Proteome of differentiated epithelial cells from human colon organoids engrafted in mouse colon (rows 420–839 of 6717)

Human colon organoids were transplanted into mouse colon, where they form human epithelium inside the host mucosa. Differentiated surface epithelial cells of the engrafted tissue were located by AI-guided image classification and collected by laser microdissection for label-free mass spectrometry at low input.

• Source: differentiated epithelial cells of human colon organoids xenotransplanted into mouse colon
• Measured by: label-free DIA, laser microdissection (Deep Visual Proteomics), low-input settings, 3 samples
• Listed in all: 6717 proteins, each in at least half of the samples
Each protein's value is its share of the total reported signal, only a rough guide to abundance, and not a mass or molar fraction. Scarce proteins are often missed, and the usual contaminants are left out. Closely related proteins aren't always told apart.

| rank | gene | abundance (%) | found in |
| --- | --- | --- | --- |
| 420 | MARCKS | 0.037 | 3/3 |
| 421 | CMBL | 0.037 | 3/3 |
| 422 | ALDH9A1 | 0.037 | 3/3 |
| 423 | DIABLO | 0.037 | 3/3 |
| 424 | RPS11 | 0.037 | 3/3 |
| 425 | TRA2B | 0.037 | 3/3 |
| 426 | NME2 | 0.037 | 3/3 |
| 427 | GPA33 | 0.036 | 3/3 |
| 428 | H2AC21 | 0.036 | 3/3 |
| 429 | HDGF | 0.036 | 3/3 |
| 430 | RPL24 | 0.036 | 3/3 |
| 431 | UBE2N | 0.036 | 3/3 |
| 432 | PCK2 | 0.036 | 3/3 |
| 433 | RPL9 | 0.036 | 3/3 |
| 434 | H2AZ1/H2AZ2 | 0.036 | 3/3 |
| 435 | PPP2R1A | 0.036 | 3/3 |
| 436 | RAB8A | 0.036 | 3/3 |
| 437 | RPS7 | 0.036 | 3/3 |
| 438 | ABHD14B | 0.035 | 3/3 |
| 439 | ACAT2 | 0.035 | 3/3 |
| 440 | SCP2 | 0.035 | 3/3 |
| 441 | ITGB4 | 0.035 | 3/3 |
| 442 | SRP9 | 0.035 | 3/3 |
| 443 | CTTN | 0.035 | 3/3 |
| 444 | SRSF1 | 0.035 | 3/3 |
| 445 | ATP2A2 | 0.035 | 3/3 |
| 446 | SNRNP70 | 0.035 | 3/3 |
| 447 | MACROH2A1 | 0.035 | 3/3 |
| 448 | SNRPD2 | 0.035 | 3/3 |
| 449 | VPS35 | 0.035 | 3/3 |
| 450 | CCT5 | 0.035 | 3/3 |
| 451 | LAD1 | 0.035 | 3/3 |
| 452 | CORO1B | 0.034 | 3/3 |
| 453 | ALDH7A1 | 0.034 | 3/3 |
| 454 | ANXA1 | 0.034 | 3/3 |
| 455 | LMNB2 | 0.034 | 3/3 |
| 456 | C1QBP | 0.034 | 3/3 |
| 457 | RAB10 | 0.034 | 3/3 |
| 458 | RAB7A | 0.034 | 3/3 |
| 459 | DLAT | 0.034 | 3/3 |
| 460 | TLN1 | 0.034 | 3/3 |
| 461 | BCAS1 | 0.034 | 3/3 |
| 462 | NDUFA13 | 0.034 | 3/3 |
| 463 | ECHS1 | 0.034 | 3/3 |
| 464 | PCBP2 | 0.034 | 3/3 |
| 465 | PSMC1 | 0.034 | 3/3 |
| 466 | GSTK1 | 0.034 | 3/3 |
| 467 | HNRNPL | 0.033 | 3/3 |
| 468 | HDLBP | 0.033 | 3/3 |
| 469 | MTHFD1 | 0.033 | 3/3 |
| 470 | HSD17B4 | 0.033 | 3/3 |
| 471 | SUB1 | 0.033 | 3/3 |
| 472 | DDAH1 | 0.033 | 3/3 |
| 473 | ANXA6 | 0.033 | 3/3 |
| 474 | ANXA7 | 0.033 | 3/3 |
| 475 | RBMX | 0.033 | 3/3 |
| 476 | SUCLG1 | 0.033 | 3/3 |
| 477 | TRIM28 | 0.033 | 3/3 |
| 478 | STT3A | 0.033 | 3/3 |
| 479 | ANXA3 | 0.033 | 3/3 |
| 480 | CAPZA2 | 0.033 | 3/3 |
| 481 | GSS | 0.032 | 3/3 |
| 482 | EFHD2 | 0.032 | 3/3 |
| 483 | XRCC6 | 0.032 | 3/3 |
| 484 | MAPK1 | 0.032 | 3/3 |
| 485 | DAD1 | 0.032 | 3/3 |
| 486 | ECI1 | 0.032 | 3/3 |
| 487 | ASS1 | 0.032 | 3/3 |
| 488 | DDX3X | 0.032 | 3/3 |
| 489 | MLXIP | 0.032 | 3/3 |
| 490 | UQCRQ | 0.032 | 3/3 |
| 491 | RPS6 | 0.032 | 3/3 |
| 492 | IMPDH2 | 0.032 | 3/3 |
| 493 | RPS15 | 0.032 | 3/3 |
| 494 | RPL34 | 0.032 | 3/3 |
| 495 | PCBD1 | 0.032 | 3/3 |
| 496 | TALDO1 | 0.032 | 3/3 |
| 497 | RPL22 | 0.032 | 3/3 |
| 498 | DHX9 | 0.031 | 3/3 |
| 499 | SOD2 | 0.031 | 3/3 |
| 500 | MAPK3 | 0.031 | 3/3 |
| 501 | CCT7 | 0.031 | 3/3 |
| 502 | LMAN1 | 0.031 | 3/3 |
| 503 | CAVIN1 | 0.031 | 3/3 |
| 504 | TOMM20 | 0.031 | 3/3 |
| 505 | RAB6A | 0.031 | 3/3 |
| 506 | SURF4 | 0.031 | 3/3 |
| 507 | RPL11 | 0.031 | 3/3 |
| 508 | SND1 | 0.031 | 3/3 |
| 509 | RPS12 | 0.031 | 3/3 |
| 510 | SEC24C | 0.031 | 3/3 |
| 511 | PREP | 0.031 | 3/3 |
| 512 | TMED2 | 0.031 | 3/3 |
| 513 | SNRPD3 | 0.03 | 3/3 |
| 514 | DYNLL1 | 0.03 | 3/3 |
| 515 | SEC61A1 | 0.03 | 3/3 |
| 516 | SMAP1 | 0.03 | 3/3 |
| 517 | RPL35 | 0.03 | 3/3 |
| 518 | UGP2 | 0.03 | 3/3 |
| 519 | TGFBI | 0.03 | 3/3 |
| 520 | NQO1 | 0.03 | 3/3 |
| 521 | GPX2 | 0.03 | 3/3 |
| 522 | CEACAM5 | 0.03 | 3/3 |
| 523 | HNRNPF | 0.03 | 3/3 |
| 524 | ACAT1 | 0.03 | 3/3 |
| 525 | EPRS1 | 0.03 | 3/3 |
| 526 | GATD3 | 0.03 | 3/3 |
| 527 | CAST | 0.03 | 3/3 |
| 528 | U2AF1 | 0.03 | 3/3 |
| 529 | EIF4G1 | 0.029 | 3/3 |
| 530 | SDHB | 0.029 | 3/3 |
| 531 | LAMP1 | 0.029 | 3/3 |
| 532 | ARCN1 | 0.029 | 3/3 |
| 533 | VTA1 | 0.029 | 3/3 |
| 534 | CNDP2 | 0.029 | 3/3 |
| 535 | BSG | 0.029 | 3/3 |
| 536 | PGRMC1 | 0.029 | 3/3 |
| 537 | ATP5MF | 0.029 | 3/3 |
| 538 | NACA | 0.029 | 3/3 |
| 539 | SIPA1 | 0.029 | 3/3 |
| 540 | LAP3 | 0.029 | 3/3 |
| 541 | CSRP1 | 0.029 | 3/3 |
| 542 | PAICS | 0.029 | 3/3 |
| 543 | CDHR3 | 0.029 | 3/3 |
| 544 | TPPP3 | 0.029 | 3/3 |
| 545 | ARF5 | 0.029 | 3/3 |
| 546 | ACLY | 0.028 | 3/3 |
| 547 | FAT3 | 0.028 | 3/3 |
| 548 | ANP32B | 0.028 | 3/3 |
| 549 | CHDH | 0.028 | 3/3 |
| 550 | LIMA1 | 0.028 | 3/3 |
| 551 | AP1B1 | 0.028 | 3/3 |
| 552 | EPCAM | 0.028 | 3/3 |
| 553 | RAB2A | 0.028 | 3/3 |
| 554 | SSBP1 | 0.028 | 3/3 |
| 555 | SSR4 | 0.028 | 3/3 |
| 556 | HPRT1 | 0.028 | 3/3 |
| 557 | SNRPB | 0.028 | 3/3 |
| 558 | PADI2 | 0.028 | 3/3 |
| 559 | CALD1 | 0.028 | 3/3 |
| 560 | MAL2 | 0.028 | 3/3 |
| 561 | UBA1 | 0.028 | 3/3 |
| 562 | FN1 | 0.028 | 3/3 |
| 563 | ABHD11 | 0.028 | 3/3 |
| 564 | U2SURP | 0.028 | 3/3 |
| 565 | ACP1 | 0.028 | 3/3 |
| 566 | MCU | 0.028 | 3/3 |
| 567 | CDC42BPA | 0.028 | 3/3 |
| 568 | VAPA | 0.028 | 3/3 |
| 569 | RPL31 | 0.028 | 3/3 |
| 570 | MUCL1 | 0.027 | 3/3 |
| 571 | CAPRIN1 | 0.027 | 3/3 |
| 572 | RPL30 | 0.027 | 3/3 |
| 573 | PRKAR2A | 0.027 | 3/3 |
| 574 | CDC42 | 0.027 | 3/3 |
| 575 | AHCYL1 | 0.027 | 3/3 |
| 576 | SCO1 | 0.027 | 3/3 |
| 577 | GSTO1 | 0.027 | 3/3 |
| 578 | SLC25A1 | 0.027 | 3/3 |
| 579 | CHCHD3 | 0.027 | 3/3 |
| 580 | PRKDC | 0.027 | 3/3 |
| 581 | EIF4H | 0.027 | 3/3 |
| 582 | EIF4B | 0.027 | 3/3 |
| 583 | NIBAN2 | 0.027 | 3/3 |
| 584 | PSMA6 | 0.027 | 3/3 |
| 585 | SUPT5H | 0.027 | 3/3 |
| 586 | NDUFA9 | 0.027 | 3/3 |
| 587 | RNPEP | 0.027 | 3/3 |
| 588 | PA2G4 | 0.027 | 3/3 |
| 589 | NDUFB11 | 0.027 | 3/3 |
| 590 | RALY | 0.027 | 3/3 |
| 591 | ACADM | 0.026 | 3/3 |
| 592 | NARS1 | 0.026 | 3/3 |
| 593 | TADA2B | 0.026 | 3/3 |
| 594 | ILF3 | 0.026 | 3/3 |
| 595 | YWHAH | 0.026 | 3/3 |
| 596 | KHSRP | 0.026 | 3/3 |
| 597 | STMN1 | 0.026 | 3/3 |
| 598 | CAPG | 0.026 | 3/3 |
| 599 | QARS1 | 0.026 | 3/3 |
| 600 | EML4 | 0.026 | 3/3 |
| 601 | PSMD13 | 0.026 | 3/3 |
| 602 | GSR | 0.026 | 3/3 |
| 603 | ATP6V1A | 0.026 | 3/3 |
| 604 | CHCHD2P9/CHCHD2 | 0.026 | 3/3 |
| 605 | ZC3HAV1L | 0.026 | 3/3 |
| 606 | CPNE3 | 0.026 | 3/3 |
| 607 | SEC61B | 0.026 | 3/3 |
| 608 | ATP2A3 | 0.025 | 3/3 |
| 609 | ITGB6 | 0.025 | 3/3 |
| 610 | RPS5 | 0.025 | 3/3 |
| 611 | LGALS9 | 0.025 | 3/3 |
| 612 | DNPEP | 0.025 | 3/3 |
| 613 | HLA-B | 0.025 | 3/3 |
| 614 | ARPC1B | 0.025 | 3/3 |
| 615 | ESD | 0.025 | 3/3 |
| 616 | CAND1 | 0.025 | 3/3 |
| 617 | ERP44 | 0.025 | 3/3 |
| 618 | ACOT1 | 0.025 | 3/3 |
| 619 | ATP5PF | 0.025 | 3/3 |
| 620 | TMPO | 0.025 | 3/3 |
| 621 | HSD17B12 | 0.025 | 3/3 |
| 622 | DDX5 | 0.025 | 3/3 |
| 623 | ATIC | 0.025 | 3/3 |
| 624 | CYCS | 0.025 | 3/3 |
| 625 | POR | 0.025 | 3/3 |
| 626 | MAPRE1 | 0.025 | 3/3 |
| 627 | THADA | 0.025 | 3/3 |
| 628 | HNRNPDL | 0.025 | 3/3 |
| 629 | COL4A1 | 0.025 | 3/3 |
| 630 | ASL | 0.025 | 3/3 |
| 631 | RNF39 | 0.024 | 2/3 |
| 632 | LGALS7 | 0.024 | 3/3 |
| 633 | PPP6R2 | 0.024 | 3/3 |
| 634 | EIF3A | 0.024 | 3/3 |
| 635 | GLO1 | 0.024 | 3/3 |
| 636 | ALDH18A1 | 0.024 | 3/3 |
| 637 | RPL18A | 0.024 | 3/3 |
| 638 | ARPC5 | 0.024 | 3/3 |
| 639 | RBM14 | 0.024 | 3/3 |
| 640 | RPL13A | 0.024 | 3/3 |
| 641 | CLTB | 0.024 | 3/3 |
| 642 | SEC31A | 0.024 | 3/3 |
| 643 | COX6B1 | 0.024 | 3/3 |
| 644 | NEU2 | 0.024 | 2/3 |
| 645 | SNU13 | 0.024 | 3/3 |
| 646 | H2AX | 0.024 | 3/3 |
| 647 | DDB1 | 0.024 | 3/3 |
| 648 | MYO1C | 0.024 | 3/3 |
| 649 | MPST | 0.024 | 3/3 |
| 650 | PDCD4 | 0.024 | 3/3 |
| 651 | RTCB | 0.024 | 3/3 |
| 652 | CAPN2 | 0.024 | 3/3 |
| 653 | DYNLL2 | 0.024 | 3/3 |
| 654 | CPS1 | 0.024 | 3/3 |
| 655 | PSMA3 | 0.024 | 3/3 |
| 656 | KIF5B | 0.024 | 3/3 |
| 657 | PPA2 | 0.024 | 3/3 |
| 658 | UBE2V2 | 0.024 | 3/3 |
| 659 | TXNDC17 | 0.023 | 3/3 |
| 660 | YBX1 | 0.023 | 3/3 |
| 661 | RPL3 | 0.023 | 3/3 |
| 662 | RNH1 | 0.023 | 3/3 |
| 663 | HNRNPH1 | 0.023 | 3/3 |
| 664 | SEC22B | 0.023 | 3/3 |
| 665 | PSMB6 | 0.023 | 3/3 |
| 666 | ACTN2 | 0.023 | 3/3 |
| 667 | SPCS3 | 0.023 | 3/3 |
| 668 | NDUFA4 | 0.023 | 3/3 |
| 669 | EIF2B1 | 0.023 | 3/3 |
| 670 | FUBP3 | 0.023 | 3/3 |
| 671 | S100A9 | 0.023 | 3/3 |
| 672 | FKBP1A | 0.023 | 3/3 |
| 673 | ERH | 0.023 | 3/3 |
| 674 | G3BP1 | 0.023 | 3/3 |
| 675 | ACTR1A | 0.023 | 3/3 |
| 676 | PACSIN2 | 0.023 | 3/3 |
| 677 | RARS1 | 0.023 | 3/3 |
| 678 | AKR1A1 | 0.023 | 3/3 |
| 679 | GALNT7 | 0.023 | 3/3 |
| 680 | RAB14 | 0.023 | 3/3 |
| 681 | SNX2 | 0.022 | 3/3 |
| 682 | RPL28 | 0.022 | 3/3 |
| 683 | EIF2S1 | 0.022 | 3/3 |
| 684 | ITGB1 | 0.022 | 3/3 |
| 685 | EIF4A3 | 0.022 | 3/3 |
| 686 | PRDX4 | 0.022 | 3/3 |
| 687 | SAR1B | 0.022 | 3/3 |
| 688 | MISP | 0.022 | 3/3 |
| 689 | TXNRD1 | 0.022 | 3/3 |
| 690 | NDUFB10 | 0.022 | 3/3 |
| 691 | IARS2 | 0.022 | 3/3 |
| 692 | SLC25A6 | 0.022 | 3/3 |
| 693 | RPS19 | 0.022 | 3/3 |
| 694 | EIF3B | 0.022 | 3/3 |
| 695 | MTCH2 | 0.022 | 3/3 |
| 696 | SNRPGP15/SNRPG | 0.022 | 3/3 |
| 697 | ARID3B | 0.022 | 2/3 |
| 698 | EIF3E | 0.022 | 3/3 |
| 699 | PPP1CA | 0.022 | 3/3 |
| 700 | PSMB4 | 0.022 | 3/3 |
| 701 | CSTB | 0.022 | 3/3 |
| 702 | SEPTIN2 | 0.022 | 3/3 |
| 703 | ARHGAP1 | 0.022 | 3/3 |
| 704 | EIF3C | 0.022 | 3/3 |
| 705 | STARD10 | 0.022 | 3/3 |
| 706 | SEPTIN7 | 0.022 | 3/3 |
| 707 | HYOU1 | 0.022 | 3/3 |
| 708 | MATR3 | 0.022 | 3/3 |
| 709 | LLGL2 | 0.022 | 3/3 |
| 710 | NAMPT | 0.022 | 3/3 |
| 711 | PRDM2 | 0.022 | 3/3 |
| 712 | PAFAH1B1 | 0.022 | 3/3 |
| 713 | EPPK1 | 0.022 | 3/3 |
| 714 | PSMD2 | 0.022 | 3/3 |
| 715 | RAD23B | 0.022 | 3/3 |
| 716 | A2ML1 | 0.022 | 3/3 |
| 717 | FDPS | 0.022 | 3/3 |
| 718 | TM9SF4 | 0.022 | 3/3 |
| 719 | PTGR1 | 0.022 | 3/3 |
| 720 | RAB25 | 0.022 | 3/3 |
| 721 | FKBP2 | 0.021 | 3/3 |
| 722 | ST13 | 0.021 | 3/3 |
| 723 | ELAVL1 | 0.021 | 3/3 |
| 724 | MYO1A | 0.021 | 3/3 |
| 725 | NDUFV2 | 0.021 | 3/3 |
| 726 | TMEM109 | 0.021 | 3/3 |
| 727 | NSF | 0.021 | 3/3 |
| 728 | TFG | 0.021 | 3/3 |
| 729 | RPLP1 | 0.021 | 3/3 |
| 730 | ERLIN2 | 0.021 | 3/3 |
| 731 | PSMA2 | 0.021 | 3/3 |
| 732 | CRYZ | 0.021 | 3/3 |
| 733 | FHL1 | 0.021 | 3/3 |
| 734 | SETD1B | 0.021 | 2/3 |
| 735 | PFKL | 0.021 | 3/3 |
| 736 | TP53 | 0.021 | 3/3 |
| 737 | PFKFB2 | 0.021 | 3/3 |
| 738 | ALYREF | 0.021 | 3/3 |
| 739 | HSPA4 | 0.021 | 3/3 |
| 740 | PSMC5 | 0.021 | 3/3 |
| 741 | LAMC1 | 0.021 | 3/3 |
| 742 | PRKCSH | 0.021 | 3/3 |
| 743 | SEC23IP | 0.021 | 3/3 |
| 744 | AIFM1 | 0.021 | 3/3 |
| 745 | SYNCRIP | 0.021 | 3/3 |
| 746 | DDX1 | 0.021 | 3/3 |
| 747 | NDUFA10 | 0.021 | 3/3 |
| 748 | PPP2CA | 0.021 | 3/3 |
| 749 | EIF6 | 0.021 | 3/3 |
| 750 | ILF2 | 0.021 | 3/3 |
| 751 | LPP | 0.021 | 3/3 |
| 752 | PSMC4 | 0.021 | 3/3 |
| 753 | NHERF1 | 0.021 | 3/3 |
| 754 | NDUFS3 | 0.021 | 3/3 |
| 755 | AP1M2 | 0.02 | 3/3 |
| 756 | UQCRB | 0.02 | 3/3 |
| 757 | NDUFV1 | 0.02 | 3/3 |
| 758 | RPS24 | 0.02 | 3/3 |
| 759 | HNRNPUL2 | 0.02 | 3/3 |
| 760 | LANCL1 | 0.02 | 3/3 |
| 761 | BANF1 | 0.02 | 3/3 |
| 762 | COL4A2 | 0.02 | 3/3 |
| 763 | ECH1 | 0.02 | 3/3 |
| 764 | SH3BGRL3 | 0.02 | 3/3 |
| 765 | RPS21 | 0.02 | 3/3 |
| 766 | UGGT1 | 0.02 | 3/3 |
| 767 | TCERG1 | 0.02 | 3/3 |
| 768 | COX7C | 0.02 | 3/3 |
| 769 | FCGR1A | 0.02 | 3/3 |
| 770 | GOT1 | 0.02 | 3/3 |
| 771 | RPL38 | 0.02 | 3/3 |
| 772 | EPB41L2 | 0.02 | 3/3 |
| 773 | RAB27A | 0.02 | 3/3 |
| 774 | MSN | 0.02 | 3/3 |
| 775 | AQP5 | 0.02 | 2/3 |
| 776 | APMAP | 0.02 | 3/3 |
| 777 | CHGA | 0.02 | 3/3 |
| 778 | CLDN3 | 0.02 | 3/3 |
| 779 | SPCS2 | 0.02 | 3/3 |
| 780 | ACOT7 | 0.02 | 3/3 |
| 781 | ZG16 | 0.02 | 3/3 |
| 782 | DPT | 0.02 | 3/3 |
| 783 | TUBB2A | 0.02 | 3/3 |
| 784 | PCCB | 0.02 | 3/3 |
| 785 | TOMM40 | 0.02 | 3/3 |
| 786 | LSS | 0.02 | 3/3 |
| 787 | RBBP7 | 0.02 | 3/3 |
| 788 | SNRPD1 | 0.02 | 3/3 |
| 789 | OTUB1 | 0.02 | 3/3 |
| 790 | EMILIN1 | 0.02 | 3/3 |
| 791 | LONP1 | 0.019 | 3/3 |
| 792 | LUZP1 | 0.019 | 3/3 |
| 793 | PFKP | 0.019 | 3/3 |
| 794 | FBP1 | 0.019 | 3/3 |
| 795 | GALNT12 | 0.019 | 3/3 |
| 796 | ERGIC1 | 0.019 | 3/3 |
| 797 | LAMTOR4 | 0.019 | 3/3 |
| 798 | REEP5 | 0.019 | 3/3 |
| 799 | LETM1 | 0.019 | 3/3 |
| 800 | PGM1 | 0.019 | 3/3 |
| 801 | ALDH6A1 | 0.019 | 3/3 |
| 802 | GLOD4 | 0.019 | 3/3 |
| 803 | PSMD14 | 0.019 | 3/3 |
| 804 | MYOF | 0.019 | 3/3 |
| 805 | PSMC6 | 0.019 | 3/3 |
| 806 | RBM3 | 0.019 | 3/3 |
| 807 | SCARB2 | 0.019 | 3/3 |
| 808 | ACSL5 | 0.019 | 3/3 |
| 809 | TBCA | 0.019 | 3/3 |
| 810 | S100A2 | 0.019 | 3/3 |
| 811 | GSDMA | 0.019 | 3/3 |
| 812 | PRPF8 | 0.019 | 3/3 |
| 813 | HSPA2 | 0.019 | 3/3 |
| 814 | NASP | 0.019 | 3/3 |
| 815 | STOML2 | 0.019 | 3/3 |
| 816 | TICAM2 | 0.019 | 3/3 |
| 817 | S100A16 | 0.019 | 3/3 |
| 818 | CLINT1 | 0.019 | 3/3 |
| 819 | PSMD11 | 0.019 | 3/3 |
| 820 | ARFIP1 | 0.019 | 3/3 |
| 821 | TMEM30B | 0.019 | 3/3 |
| 822 | CHMP4B | 0.019 | 3/3 |
| 823 | DHRS7 | 0.019 | 3/3 |
| 824 | RPL36 | 0.019 | 3/3 |
| 825 | RANBP1 | 0.019 | 3/3 |
| 826 | DCTN2 | 0.019 | 3/3 |
| 827 | TLK2 | 0.019 | 3/3 |
| 828 | PCYOX1 | 0.019 | 3/3 |
| 829 | DNAH8 | 0.019 | 2/3 |
| 830 | HP1BP3 | 0.019 | 3/3 |
| 831 | HSP90AB2P | 0.019 | 3/3 |
| 832 | AKR1B10 | 0.019 | 3/3 |
| 833 | DARS1 | 0.019 | 3/3 |
| 834 | AZGP1 | 0.019 | 3/3 |
| 835 | EPX | 0.019 | 2/3 |
| 836 | TMX1 | 0.019 | 3/3 |
| 837 | CYFIP1 | 0.019 | 3/3 |
| 838 | TMC5 | 0.018 | 3/3 |
| 839 | OAT | 0.018 | 3/3 |